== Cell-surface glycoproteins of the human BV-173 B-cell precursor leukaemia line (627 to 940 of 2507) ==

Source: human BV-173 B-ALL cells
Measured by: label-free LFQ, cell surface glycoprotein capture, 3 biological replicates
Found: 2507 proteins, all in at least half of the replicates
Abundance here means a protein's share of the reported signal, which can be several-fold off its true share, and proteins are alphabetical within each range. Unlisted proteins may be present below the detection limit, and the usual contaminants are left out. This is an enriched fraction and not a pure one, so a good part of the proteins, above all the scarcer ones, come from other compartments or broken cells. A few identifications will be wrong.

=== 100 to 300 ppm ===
AARS1 (Alanine--tRNA ligase, cytoplasmic); usual location: cytoplasm and nucleus
ABCF1 (ATP-binding cassette sub-family F member 1); usual location: cytoplasm and nucleus
ACLY (ATP-citrate synthase); usual location: cytoplasm and cytosol
ACTN1 (Alpha-actinin-1); usual location: cytoplasm and cytoskeleton
ADAR (Double-stranded RNA-specific adenosine deaminase); usual location: cytoplasm and nucleus
ADCY6 (Adenylate cyclase type 6); usual location: cell membrane and cell projection
ADCY9 (Adenylate cyclase type 9); usual location: cell membrane
AGK (Acylglycerol kinase, mitochondrial); usual location: mitochondrion
AHCTF1 (Protein ELYS); usual location: cytoplasm and nucleus
AHSA1 (Activator of 90 kDa heat shock protein ATPase homolog 1); usual location: cytoplasm and cytosol
AIMP1 (Aminoacyl tRNA synthase complex-interacting multifunctional protein 1); usual location: nucleus and cytoplasm
ANKH (Mineralization regulator ANKH); usual location: cell membrane
ANXA11 (Annexin A11); usual location: cytoplasm and melanosome
ARF4 (ADP-ribosylation factor 4); usual location: Golgi and membrane
ARGLU1 (Arginine and glutamate-rich protein 1); usual location: nucleus and chromosome
ARHGAP45 (Rho GTPase-activating protein 45); usual location: cytoplasm and cell projection
ARHGEF1 (Rho guanine nucleotide exchange factor 1); usual location: cytoplasm and membrane
ATAD2 (ATPase family AAA domain-containing protein 2); usual location: nucleus
ATP13A3 (Polyamine-transporting ATPase 13A3); usual location: recycling endosome membrane and early endosome membrane
ATP2B1 (Plasma membrane calcium-transporting ATPase 1); usual location: cell membrane and basolateral cell membrane
ATP5MG (ATP synthase F(0) complex subunit g, mitochondrial); usual location: mitochondrion
ATP5PB (ATP synthase peripheral stalk subunit b, mitochondrial); usual location: mitochondrion
BAZ1A (Bromodomain adjacent to zinc finger domain protein 1A); usual location: nucleus
BCLAF1 (Bcl-2-associated transcription factor 1); usual location: cytoplasm and nucleus
BCS1L (Mitochondrial chaperone BCS1); usual location: mitochondrion
BMPR2 (Bone morphogenetic protein receptor type-2); usual location: cell membrane
BTN3A1 (Butyrophilin subfamily 3 member A1); usual location: cell membrane
CALM1 (Calmodulin)
CAP1 (Adenylyl cyclase-associated protein 1); usual location: cell membrane
CAPN1 (Calpain-1 catalytic subunit); usual location: cytoplasm and cell membrane
CAPZA1 (F-actin-capping protein subunit alpha-1); usual location: cytoplasm and cytoskeleton
CAT (Catalase); usual location: peroxisome
CCAR2 (Cell cycle and apoptosis regulator protein 2); usual location: nucleus and cytoplasm
CD151 (CD151 antigen); usual location: cell membrane
CEBPZ (CCAAT/enhancer-binding protein zeta); usual location: nucleus
CHAMP1 (Chromosome alignment-maintaining phosphoprotein 1); usual location: nucleus and chromosome
CHCHD3 (MICOS complex subunit MIC19); usual location: mitochondrion and cytoplasm
CLEC2B (C-type lectin domain family 2 member B); usual location: cell membrane and Golgi
CLIC1 (Chloride intracellular channel protein 1); usual location: nucleus and cytoplasm
CLPX (ATP-dependent clpX-like chaperone, mitochondrial); usual location: mitochondrion
CNOT1 (CCR4-NOT transcription complex subunit 1); usual location: cytoplasm and p-body
COX6A1 (Cytochrome c oxidase subunit 6A1, mitochondrial); usual location: mitochondrion
CPT1A (Carnitine O-palmitoyltransferase 1, liver isoform); usual location: mitochondrion
CSDE1 (Cold shock domain-containing protein E1); usual location: cytoplasm and stress granule
CTCF (Transcriptional repressor CTCF); usual location: nucleus and nucleoplasm
CTPS1 (CTP synthase 1); usual location: cytoplasm and cytosol
CUL4A (Cullin-4A)
CYFIP2 (Cytoplasmic FMR1-interacting protein 2); usual location: cytoplasm and nucleus
DCTN1 (Dynactin subunit 1); usual location: cytoplasm and cytoskeleton
DDX1 (ATP-dependent RNA helicase DDX1); usual location: nucleus and cytoplasm
DDX10 (Probable ATP-dependent RNA helicase DDX10); usual location: cytoplasm and nucleus
DDX46 (Probable ATP-dependent RNA helicase DDX46); usual location: nucleus and cajal body
DERL1 (Derlin-1); usual location: endoplasmic reticulum
DHX30 (ATP-dependent RNA helicase DHX30); usual location: cytoplasm and mitochondrion
DIAPH1 (Protein diaphanous homolog 1); usual location: cell membrane and cell projection
DIMT1 (Dimethyladenosine transferase); usual location: nucleus and nucleoplasm
DLD (Dihydrolipoyl dehydrogenase, mitochondrial); usual location: mitochondrion and nucleus
DNM2 (Dynamin-2); usual location: cytoplasm and cytoskeleton
DNMT1 (DNA (cytosine-5)-methyltransferase 1); usual location: nucleus
DPP7 (Dipeptidyl peptidase 2); usual location: lysosome and cytoplasmic vesicle
ECI1 (Enoyl-CoA delta isomerase 1, mitochondrial); usual location: mitochondrion
EEF1B2 (Elongation factor 1-beta)
EIF2S2 (Eukaryotic translation initiation factor 2 subunit 2); usual location: cytoplasm and cytosol
EIF2S3/EIF2S3B (Eukaryotic translation initiation factor 2 subunit 3); usual location: cytoplasm and cytosol
EIF3D (Eukaryotic translation initiation factor 3 subunit D); usual location: cytoplasm
EIF3E (Eukaryotic translation initiation factor 3 subunit E); usual location: cytoplasm and nucleus
EIF3G (Eukaryotic translation initiation factor 3 subunit G); usual location: cytoplasm and nucleus
EIF3L (Eukaryotic translation initiation factor 3 subunit L); usual location: cytoplasm
EIF4G2 (Eukaryotic translation initiation factor 4 gamma 2)
EPB41L2 (Band 4.1-like protein 2); usual location: cytoplasm and cytoskeleton
ERLIN1 (Erlin-1); usual location: endoplasmic reticulum
ERP29 (Endoplasmic reticulum resident protein 29); usual location: endoplasmic reticulum and melanosome
ERP44 (Endoplasmic reticulum resident protein 44); usual location: endoplasmic reticulum
ERVH48-1 (Suppressyn); usual location: secreted
ESYT1 (Extended synaptotagmin-1); usual location: endoplasmic reticulum and cell membrane
ETFA (Electron transfer flavoprotein subunit alpha, mitochondrial); usual location: mitochondrion
FABP5 (Fatty acid-binding protein 5); usual location: cytoplasm and nucleus
FADS2 (Acyl-CoA 6-desaturase); usual location: endoplasmic reticulum
FAM120A (Constitutive coactivator of PPAR-gamma-like protein 1); usual location: cytoplasm and cell membrane
FAS (Tumor necrosis factor receptor superfamily member 6); usual location: cell membrane and membrane raft
FBLL1 (RNA 2'-O-methyltransferase FBLL1); usual location: nucleus and nucleolus
FCMR (Immunoglobulin mu Fc receptor); usual location: cell membrane and early endosome membrane
FLVCR1 (Choline/ethanolamine transporter FLVCR1); usual location: cell membrane and mitochondrion
FZD6 (Frizzled-6); usual location: membrane and cell membrane
GALK1 (Galactokinase)
GALNT7 (N-acetylgalactosaminyltransferase 7); usual location: Golgi
GAR1 (H/ACA ribonucleoprotein complex subunit 1); usual location: nucleus and nucleolus
GATAD2B (Transcriptional repressor p66-beta); usual location: nucleus and chromosome
GBE1 (1,4-alpha-glucan-branching enzyme)
GLG1 (Golgi apparatus protein 1); usual location: Golgi and cytoplasm
GLS (Glutaminase kidney isoform, mitochondrial); usual location: mitochondrion and cytoplasm
GLYR1 (Cytokine-like nuclear factor N-PAC); usual location: nucleus and chromosome
GNAI3 (Guanine nucleotide-binding protein G(i) subunit alpha-3); usual location: cytoplasm and cell membrane
GNAS (Guanine nucleotide-binding protein G(s) subunit alpha isoforms short); usual location: cell membrane
GNB1 (Guanine nucleotide-binding protein G(I)/G(S)/G(T) subunit beta-1)
GNL3 (Guanine nucleotide-binding protein-like 3); usual location: nucleus and nucleolus
GOLIM4 (Golgi integral membrane protein 4); usual location: Golgi and endosome membrane
GPD2 (Glycerol-3-phosphate dehydrogenase, mitochondrial); usual location: mitochondrion
GRPEL1 (GrpE protein homolog 1, mitochondrial); usual location: mitochondrion
GSTP1 (Glutathione S-transferase P); usual location: cytoplasm and mitochondrion
H2BC21/H2BC3/H2BC17/… (Histone H2B type 2-E); usual location: nucleus and chromosome
HACD3 (Very-long-chain (3R)-3-hydroxyacyl-CoA dehydratase 3); usual location: endoplasmic reticulum
HADH (Hydroxyacyl-coenzyme A dehydrogenase, mitochondrial); usual location: mitochondrion
HDHD5 (Haloacid dehalogenase-like hydrolase domain-containing 5)
HEATR1 (HEAT repeat-containing protein 1); usual location: nucleus and nucleolus
HK2 (Hexokinase-2); usual location: mitochondrion and cytoplasm
HLA-E (HLA class I histocompatibility antigen, alpha chain E); usual location: cell membrane and Golgi
HM13 (Signal peptide peptidase); usual location: endoplasmic reticulum and membrane
HMOX2 (Heme oxygenase 2); usual location: microsome membrane and endoplasmic reticulum
HNRNPR (Heterogeneous nuclear ribonucleoprotein R); usual location: nucleus and microsome
HNRNPUL2 (Heterogeneous nuclear ribonucleoprotein U-like protein 2); usual location: nucleus
HS2ST1 (Heparan sulfate 2-O-sulfotransferase 1); usual location: Golgi
HSPA1B/HSPA1A (Heat shock 70 kDa protein 1B); usual location: cytoplasm and cytoskeleton
ILF2 (Interleukin enhancer-binding factor 2); usual location: nucleus and nucleolus
IMPDH2 (Inosine-5'-monophosphate dehydrogenase 2); usual location: cytoplasm and nucleus
IPO5 (Importin-5); usual location: cytoplasm and nucleus
IPO7 (Importin-7); usual location: cytoplasm and nucleus
IQGAP2 (Ras GTPase-activating-like protein IQGAP2)
JCHAIN (Immunoglobulin J chain); usual location: secreted
KHDRBS1 (KH domain-containing, RNA-binding, signal transduction-associated protein 1); usual location: nucleus and cytoplasm
KHSRP (Far upstream element-binding protein 2); usual location: nucleus and cytoplasm
KPNA2 (Importin subunit alpha-1); usual location: cytoplasm and nucleus
LARP1 (La-related protein 1); usual location: cytoplasm and cytoplasmic granule
LDHB (L-lactate dehydrogenase B chain); usual location: cytoplasm and mitochondrion
LETM1 (Mitochondrial proton/calcium exchanger protein); usual location: mitochondrion
LILRB1 (Leukocyte immunoglobulin-like receptor subfamily B member 1); usual location: cell membrane and secreted
LRRC59 (Leucine-rich repeat-containing protein 59); usual location: microsome membrane and endoplasmic reticulum
LUC7L3 (Luc7-like protein 3); usual location: nucleus
LYN (Tyrosine-protein kinase Lyn); usual location: cell membrane and nucleus
MACROH2A1 (Core histone macro-H2A.1); usual location: nucleus and chromosome
MAGT1 (Dolichyl-diphosphooligosaccharide--protein glycosyltransferase subunit MAGT1); usual location: cell membrane and endoplasmic reticulum
MAP2K2 (Dual specificity mitogen-activated protein kinase kinase 2); usual location: cytoplasm and membrane
MDN1 (Midasin); usual location: nucleus and nucleolus
MLEC (Malectin); usual location: endoplasmic reticulum
MPZL1 (Myelin protein zero-like protein 1); usual location: membrane
MRPL15 (Large ribosomal subunit protein uL15m); usual location: mitochondrion
MRPS5 (Small ribosomal subunit protein uS5m); usual location: mitochondrion
MSH2 (DNA mismatch repair protein Msh2); usual location: nucleus and chromosome
MSH6 (DNA mismatch repair protein Msh6); usual location: nucleus and chromosome
MSN (Moesin); usual location: cell membrane and cytoplasm
MT-CO3 (Cytochrome c oxidase subunit 3); usual location: mitochondrion
MTHFD1L (Monofunctional C1-tetrahydrofolate synthase, mitochondrial); usual location: mitochondrion
MYLK (Myosin light chain kinase, smooth muscle); usual location: cytoplasm and cell projection
MYO9B (Unconventional myosin-IXb); usual location: cytoplasm and cell cortex
NCAPD2 (Condensin complex subunit 1); usual location: nucleus and cytoplasm
NCAPH (Condensin complex subunit 2); usual location: nucleus and cytoplasm
NCSTN (Nicastrin); usual location: membrane and cytoplasmic vesicle membrane
NDRG3 (Protein NDRG3)
NDUFA12 (NADH dehydrogenase [ubiquinone] 1 alpha subcomplex subunit 12); usual location: mitochondrion
NDUFA5 (NADH dehydrogenase [ubiquinone] 1 alpha subcomplex subunit 5); usual location: mitochondrion
NDUFB10 (NADH dehydrogenase [ubiquinone] 1 beta subcomplex subunit 10); usual location: mitochondrion
NDUFB11 (NADH dehydrogenase [ubiquinone] 1 beta subcomplex subunit 11, mitochondrial); usual location: mitochondrion
NDUFS4 (NADH dehydrogenase [ubiquinone] iron-sulfur protein 4, mitochondrial); usual location: mitochondrion
NDUFV1 (NADH dehydrogenase [ubiquinone] flavoprotein 1, mitochondrial); usual location: mitochondrion
NDUFV2 (NADH dehydrogenase [ubiquinone] flavoprotein 2, mitochondrial); usual location: mitochondrion
NGLY1 (Peptide-N(4)-(N-acetyl-beta-glucosaminyl)asparagine amidase); usual location: cytoplasm
NME1 (Nucleoside diphosphate kinase A); usual location: cytoplasm and nucleus
NOP2 (28S rRNA (cytosine(4447)-C(5))-methyltransferase); usual location: nucleus and nucleolus
NSF (Vesicle-fusing ATPase); usual location: cytoplasm
NUP107 (Nuclear pore complex protein Nup107); usual location: nucleus and nuclear pore complex
NUP155 (Nuclear pore complex protein Nup155); usual location: nucleus and nuclear pore complex
NUP98 (Nuclear pore complex protein Nup98-Nup96); usual location: nucleus and nuclear pore complex
OLA1 (Obg-like ATPase 1); usual location: cytoplasm and nucleus
ORAI1 (Calcium release-activated calcium channel protein 1); usual location: cell membrane and basolateral cell membrane
OXSR1 (Serine/threonine-protein kinase OSR1); usual location: cytoplasm
P2RY8 (S-geranylgeranyl-glutathione receptor P2RY8); usual location: cell membrane
PANX1 (Pannexin-1); usual location: cell membrane and endoplasmic reticulum
PBRM1 (Protein polybromo-1); usual location: nucleus
PCK2 (Phosphoenolpyruvate carboxykinase [GTP], mitochondrial); usual location: mitochondrion
PCMT1 (Protein-L-isoaspartate(D-aspartate) O-methyltransferase); usual location: cytoplasm and cytosol
PDHA1 (Pyruvate dehydrogenase E1 component subunit alpha, somatic form, mitochondrial); usual location: mitochondrion
PDHB (Pyruvate dehydrogenase E1 component subunit beta, mitochondrial); usual location: mitochondrion
PELP1 (Proline-, glutamic acid- and leucine-rich protein 1); usual location: nucleus and nucleolus
PHF6 (PHD finger protein 6); usual location: nucleus and nucleolus
PMPCB (Mitochondrial-processing peptidase subunit beta); usual location: mitochondrion
PNN (Pinin); usual location: nucleus and cell junction
POLD1 (DNA polymerase delta catalytic subunit); usual location: nucleus
POLR1A (DNA-directed RNA polymerase I subunit RPA1); usual location: nucleus and nucleolus
POLR2A (DNA-directed RNA polymerase II subunit RPB1); usual location: nucleus and cytoplasm
POLR2B (DNA-directed RNA polymerase II subunit RPB2); usual location: nucleus
PPA1 (Inorganic pyrophosphatase); usual location: cytoplasm
PPM1F (Protein phosphatase 1F)
PPP2R1A (Serine/threonine-protein phosphatase 2A 65 kDa regulatory subunit A alpha isoform); usual location: cytoplasm and nucleus
PRMT1 (Protein arginine N-methyltransferase 1); usual location: nucleus and nucleoplasm
PRP4K (Serine/threonine-protein kinase PRP4 homolog); usual location: nucleus and chromosome
PRPF31 (U4/U6 small nuclear ribonucleoprotein Prp31); usual location: nucleus and cajal body
PSMC1 (26S proteasome regulatory subunit 4); usual location: cytoplasm and nucleus
PSMC3 (26S proteasome regulatory subunit 6A); usual location: cytoplasm and nucleus
PSMC4 (26S proteasome regulatory subunit 6B); usual location: cytoplasm and nucleus
PSMC5 (26S proteasome regulatory subunit 8); usual location: cytoplasm and nucleus
PSMC6 (26S proteasome regulatory subunit 10B); usual location: cytoplasm and nucleus
PSMD1 (26S proteasome non-ATPase regulatory subunit 1)
PSMD11 (26S proteasome non-ATPase regulatory subunit 11); usual location: nucleus and cytoplasm
PUF60 (Poly(U)-binding-splicing factor PUF60); usual location: nucleus
PYCR1 (Pyrroline-5-carboxylate reductase 1, mitochondrial); usual location: mitochondrion
PYCR2 (Pyrroline-5-carboxylate reductase 2); usual location: cytoplasm and mitochondrion
RAB11B/RAB11A (Ras-related protein Rab-11B); usual location: recycling endosome membrane and cytoplasmic vesicle
RAB14 (Ras-related protein Rab-14); usual location: recycling endosome and early endosome membrane
RAB5C (Ras-related protein Rab-5C); usual location: cell membrane and early endosome membrane
RAB6A/RAB6B (Ras-related protein Rab-6A); usual location: Golgi and cytoplasmic vesicle
RAB8A (Ras-related protein Rab-8A); usual location: cell membrane and Golgi
RAD21 (Double-strand-break repair protein rad21 homolog); usual location: nucleus and chromosome
RALY (RNA-binding protein Raly); usual location: nucleus
RANBP1 (Ran-specific GTPase-activating protein)
RASAL3 (RAS protein activator like-3); usual location: cytoplasm and cell cortex
RBM15 (RNA-binding protein 15); usual location: nucleus and nucleoplasm
RFC1 (Replication factor C subunit 1); usual location: nucleus
RFC2 (Replication factor C subunit 2); usual location: nucleus
RFC3 (Replication factor C subunit 3); usual location: nucleus
RFC4 (Replication factor C subunit 4); usual location: nucleus
RFC5 (Replication factor C subunit 5); usual location: nucleus
RHOG (Rho-related GTP-binding protein RhoG); usual location: cell membrane
RPL22 (Large ribosomal subunit protein eL22); usual location: cytoplasm
RPS10/RPS10P5 (Small ribosomal subunit protein eS10); usual location: cytoplasm and nucleus
RPS17 (Small ribosomal subunit protein eS17); usual location: cytoplasm and nucleus
RPS27L (Ribosomal protein eS27-like)
RPS6KA1 (Ribosomal protein S6 kinase alpha-1); usual location: nucleus and cytoplasm
RRP1B (Ribosomal RNA processing protein 1 homolog B); usual location: nucleus and nucleolus
RTCB (RNA-splicing ligase RtcB homolog); usual location: nucleus and cytoplasm
RUNX1 (Runt-related transcription factor 1); usual location: nucleus
S100A8 (Protein S100-A8); usual location: secreted and cytoplasm
S1PR4 (Sphingosine 1-phosphate receptor 4); usual location: cell membrane
SAMM50 (Sorting and assembly machinery component 50 homolog); usual location: mitochondrion and cytoplasm
SAR1A (Small COPII coat GTPase SAR1A); usual location: endoplasmic reticulum and Golgi
SART3 (Spliceosome associated factor 3, U4/U6 recycling protein); usual location: nucleus and nucleoplasm
SCP2 (Sterol carrier protein 2); usual location: peroxisome and cytoplasm
SDCBP (Syntenin-1); usual location: cell junction and focal adhesion
SEC63 (Translocation protein SEC63 homolog); usual location: endoplasmic reticulum
SEMA4C (Semaphorin-4C); usual location: postsynaptic density membrane and cytoplasmic vesicle
SEPTIN9 (Septin-9); usual location: cytoplasm and cytoskeleton
SERBP1 (SERPINE1 mRNA-binding protein 1); usual location: cytoplasm and nucleus
SF3A2 (Splicing factor 3A subunit 2); usual location: nucleus
SF3A3 (Splicing factor 3A subunit 3); usual location: nucleus
SF3B2 (Splicing factor 3B subunit 2); usual location: nucleus
SF3B6 (Splicing factor 3B subunit 6); usual location: nucleus
SFXN3 (Sideroflexin-3); usual location: mitochondrion
SIGLEC9 (Sialic acid-binding Ig-like lectin 9); usual location: membrane
SLC20A2 (Sodium-dependent phosphate transporter 2); usual location: cell membrane and apical cell membrane
SLC25A10 (Mitochondrial dicarboxylate carrier); usual location: mitochondrion
SLC25A20 (Mitochondrial carnitine/acylcarnitine carrier protein); usual location: mitochondrion
SLC25A22 (Mitochondrial glutamate carrier 1); usual location: mitochondrion
SLC25A24 (Mitochondrial adenyl nucleotide antiporter SLC25A24); usual location: mitochondrion
SLC26A6 (Solute carrier family 26 member 6); usual location: cell membrane and apical cell membrane
SLC31A1 (High affinity copper uptake protein 1); usual location: cell membrane and early endosome membrane
SLC39A8 (Metal cation symporter ZIP8); usual location: cell membrane and lysosome
SLC6A6 (Sodium- and chloride-dependent taurine transporter); usual location: cell membrane
SMARCC1 (SWI/SNF complex subunit SMARCC1); usual location: nucleus and cytoplasm
SMARCD2 (SWI/SNF-related matrix-associated actin-dependent regulator of chromatin subfamily D member 2); usual location: nucleus
SMC2 (Structural maintenance of chromosomes protein 2); usual location: nucleus and cytoplasm
SMCHD1 (Structural maintenance of chromosomes flexible hinge domain-containing protein 1); usual location: chromosome
SNRNP70 (U1 small nuclear ribonucleoprotein 70 kDa); usual location: nucleus and nucleoplasm
SNRPB/SNRPN (Small nuclear ribonucleoprotein-associated proteins B and B'); usual location: cytoplasm and cytosol
SNRPG/SNRPGP15 (Small nuclear ribonucleoprotein G); usual location: cytoplasm and cytosol
SNU13 (NHP2-like protein 1); usual location: nucleus and nucleolus
SNX2 (Sorting nexin-2); usual location: early endosome membrane and cell projection
SON (Protein SON); usual location: nucleus
SORT1 (Sortilin); usual location: Golgi and endosome membrane
SPATS2L (SPATS2-like protein); usual location: cytoplasm and nucleus
SPCS3 (Signal peptidase complex subunit 3); usual location: endoplasmic reticulum
SPINT1 (Kunitz-type protease inhibitor 1); usual location: secreted and cytoplasm
SRM (Spermidine synthase)
SRP72 (Signal recognition particle subunit SRP72); usual location: cytoplasm and endoplasmic reticulum
SRPRB (Signal recognition particle receptor subunit beta); usual location: endoplasmic reticulum
SRSF11 (Serine/arginine-rich splicing factor 11); usual location: nucleus
SSBP1 (Single-stranded DNA-binding protein, mitochondrial); usual location: mitochondrion
SSR4 (Translocon-associated protein subunit delta); usual location: endoplasmic reticulum
STAG2 (Cohesin subunit SA-2); usual location: nucleus and chromosome
STEAP3 (Metalloreductase STEAP3); usual location: endosome membrane
STIP1 (Stress-induced-phosphoprotein 1); usual location: cytoplasm and nucleus
STOM (Stomatin); usual location: cell membrane and cytoplasm
SURF4 (Surfeit locus protein 4); usual location: endoplasmic reticulum and Golgi
TAP1 (Antigen peptide transporter 1); usual location: endoplasmic reticulum
TAP2 (Antigen peptide transporter 2); usual location: endoplasmic reticulum
TCOF1 (Treacle protein); usual location: nucleus and nucleolus
TENM3 (Teneurin-3); usual location: cell membrane and cell projection
TIMM50 (Mitochondrial import inner membrane translocase subunit TIM50); usual location: mitochondrion and nucleus
TMC6 (Transmembrane channel-like protein 6); usual location: endoplasmic reticulum and Golgi
TMC8 (Transmembrane channel-like protein 8); usual location: endoplasmic reticulum and Golgi
TMED9 (Transmembrane emp24 domain-containing protein 9); usual location: endoplasmic reticulum and Golgi
TMEM123 (Porimin); usual location: membrane
TMEM237 (Transmembrane protein 237); usual location: membrane and cell projection
TMEM33 (Transmembrane protein 33); usual location: endoplasmic reticulum and melanosome
TMEM70 (Transmembrane protein 70, mitochondrial); usual location: mitochondrion
TMEM94 (Transmembrane protein 94); usual location: endoplasmic reticulum
TMPO (Lamina-associated polypeptide 2, isoform alpha); usual location: nucleus and chromosome
TMX1 (Thioredoxin-related transmembrane protein 1); usual location: endoplasmic reticulum and mitochondrion
TMX3 (Protein disulfide-isomerase TMX3); usual location: endoplasmic reticulum
TNPO1 (Transportin-1); usual location: cytoplasm and nucleus
TNPO2 (Transportin-2); usual location: cytoplasm and nucleus
TNPO3 (Transportin-3); usual location: nucleus and cytoplasm
TPM4 (Tropomyosin alpha-4 chain); usual location: cytoplasm and cytoskeleton
TSPAN14 (Tetraspanin-14); usual location: cell membrane
TTN (Titin); usual location: cytoplasm and nucleus
TUBB6 (Tubulin beta-6 chain); usual location: cytoplasm and cytoskeleton
TUBB8 (Tubulin beta-8 chain); usual location: cytoplasm and cytoskeleton
TXN (Thioredoxin); usual location: nucleus and cytoplasm
UBA2 (SUMO-activating enzyme subunit 2); usual location: cytoplasm and nucleus
UNC45A (Protein unc-45 homolog A); usual location: cytoplasm and perinuclear region
UQCRFS1/UQCRFS1P1 (Cytochrome b-c1 complex subunit Rieske, mitochondrial); usual location: mitochondrion
USO1 (General vesicular transport factor p115); usual location: cytoplasm and cytosol
USP39 (Ubiquitin carboxyl-terminal hydrolase 39); usual location: nucleus
USP7 (Ubiquitin carboxyl-terminal hydrolase 7); usual location: nucleus and cytoplasm
USP9X (Ubiquitin carboxyl-terminal hydrolase 9X); usual location: cytoplasm and cytosol
UTP20 (Small subunit processome component 20 homolog); usual location: nucleus and nucleolus
VPS13C (Intermembrane lipid transfer protein VPS13C); usual location: mitochondrion and lipid droplet
VPS4B (Vacuolar protein sorting-associated protein 4B); usual location: late endosome membrane
XPO5 (Exportin-5); usual location: nucleus and cytoplasm
XPOT (Exportin-T); usual location: nucleus and cytoplasm
YARS1 (Tyrosine--tRNA ligase, cytoplasmic); usual location: cytoplasm and nucleus
YWHAE (14-3-3 protein epsilon); usual location: nucleus and cytoplasm
YWHAG (14-3-3 protein gamma); usual location: cytoplasm and cytosol
ZC3H11A (Zinc finger CCCH domain-containing protein 11A); usual location: nucleus
ZC3HAV1 (Zinc finger CCCH-type antiviral protein 1); usual location: cytoplasm and nucleus
ZNF326 (DBIRD complex subunit ZNF326); usual location: nucleus